## Pad-1 (RNA splicing factor Pad-1) in Neurospora crassa

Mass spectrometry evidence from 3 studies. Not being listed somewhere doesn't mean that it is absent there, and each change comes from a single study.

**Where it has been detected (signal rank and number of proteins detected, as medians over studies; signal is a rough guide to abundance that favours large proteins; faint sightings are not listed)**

  conidia; #1600 of 3600 (1 study)
  mycelium; #1900 of 3600 (1 study)
  cultured cells; #1800 of 3200 (2 studies, 1600 to 2000)